## Glycine max MICOS complex subunit MIC10 (LOC100527672)

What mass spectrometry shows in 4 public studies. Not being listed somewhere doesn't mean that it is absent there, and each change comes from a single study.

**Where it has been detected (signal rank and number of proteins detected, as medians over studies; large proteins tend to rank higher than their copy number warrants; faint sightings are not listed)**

* root  #1900 of 5500 (1 study)
* radicle  #1600 of 3100 (1 study)
* leaf  #3100 of 7200 (1 study)
* alternative protein food  #2400 of 4300 (1 study)